Title: Trypanosoma brucei Tb927.10.11930 beta-D-hydroxybutyrate dehydrogenase

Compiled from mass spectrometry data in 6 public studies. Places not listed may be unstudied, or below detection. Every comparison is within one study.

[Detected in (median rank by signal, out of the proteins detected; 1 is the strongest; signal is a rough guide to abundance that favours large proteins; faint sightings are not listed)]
* cultured cells — no. 710 of 3700 (4 studies, 700 to 1600)
* bloodstream form — no. 870 of 3900 (1 study)

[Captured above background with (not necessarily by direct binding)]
* TbVPS23 pull-down vs untagged control pull-down [anti-GFP pull-downs from cryomilled Trypanosoma brucei cells]: 2.4x (n=2)